Title: RNA polymerase sigma factor RpoS (rpoS) in Pseudomonas aeruginosa [P45684]

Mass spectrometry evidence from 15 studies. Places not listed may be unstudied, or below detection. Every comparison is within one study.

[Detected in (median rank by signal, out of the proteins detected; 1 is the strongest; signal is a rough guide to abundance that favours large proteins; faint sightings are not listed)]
  cultured cells (Pseudomonas aeruginosa with Pseudomonas phage WCHPA-P1); no. 470 of 3400 (1 study)
  cultured cells; no. 1000 of 2800 (13 studies, middle half 740 to 1300)
  cultured cells (Pseudomonas aeruginosa with Pseudomonas phage phiKZ); no. 2100 of 3000 (2 studies, 1900 to 2200)

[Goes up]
  Pseudomonas aeruginosa clinical isolate LESB58 grown in cation-adjusted Mueller-Hinton broth | carbenicillin (4 h) vs untreated 4 h control | 1.6x (n=4)

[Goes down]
  Pseudomonas aeruginosa cultured in LB medium to early stationary phase | oxaborole-resistant mutant 5 vs wild type | 2x (n=4)
  Pseudomonas aeruginosa cultured in LB medium to early stationary phase | oxaborole-resistant mutant 7 vs wild type | 2.3x (n=4)
  Pseudomonas aeruginosa cultured in LB medium to early stationary phase | oxaborole-resistant mutant 10 vs wild type | 1.8x (n=4)
  Pseudomonas aeruginosa cultured in LB medium to early stationary phase | oxaborole-resistant mutant 11 vs wild type | 1.9x (n=4)
  Pseudomonas aeruginosa PAO1 cells | 10 µM D3 vs DMSO | 1.6x (n=4)